Title: metP, Methionine import system permease protein MetP, Bacillus subtilis

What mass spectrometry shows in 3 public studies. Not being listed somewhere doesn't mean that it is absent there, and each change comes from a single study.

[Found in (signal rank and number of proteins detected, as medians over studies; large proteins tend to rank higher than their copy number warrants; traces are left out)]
• cultured cells [no. 1100 of 1800 (3 studies, 500 to 1200)]

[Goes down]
• 3% ethanol (60 min) vs untreated — Bacillus subtilis PY79 wild-type cells — 1.7-fold (n=3)
• 3% ethanol (60 min) vs untreated, in stressosome deletion strain — Bacillus subtilis PY79 cells with clean deletion of rsbRA-rsbS and all other stressosome components — quantified only in Deletion untreated (n=3)